Title: BMP 40:8

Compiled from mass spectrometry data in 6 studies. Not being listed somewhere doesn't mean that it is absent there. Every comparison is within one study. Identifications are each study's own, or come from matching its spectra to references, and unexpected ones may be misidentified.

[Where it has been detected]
• lung airways (Mus musculus) | 2 studies
• liver (Homo sapiens) | 1 study
• BT-549 cells (Homo sapiens) | 1 study
• U2OS cells (Homo sapiens) | 1 study
• heart (Mus musculus) | 1 study

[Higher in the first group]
• house dust mite sensitization vs saline, filtered air [microdissected lung airways of adult male BALB/c mice]: 2.3× (n=8)

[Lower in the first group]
• cirrhosis vs normal liver [liver biopsies from human patients]: 1.8× (n=20)